== Q8SCR5 (PHIKZ247), Pseudomonas phage phiKZ ==

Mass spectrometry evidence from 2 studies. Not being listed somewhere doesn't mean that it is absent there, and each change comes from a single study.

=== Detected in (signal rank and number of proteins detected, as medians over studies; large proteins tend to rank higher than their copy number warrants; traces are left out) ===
* cultured cells (Pseudomonas aeruginosa with Pseudomonas phage phiKZ); #1300 of 3000 (2 studies, 1000 to 1600)

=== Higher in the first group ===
* Pseudomonas aeruginosa cells grown in culture | phiKZ infection (5 min) vs uninfected, without Juk | 7.9-fold (n=3)

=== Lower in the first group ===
* Pseudomonas aeruginosa cells grown in culture | Juk-expressing vs Juk-lacking cells, both infected with phiKZ for 5 min | 2.8-fold (n=3)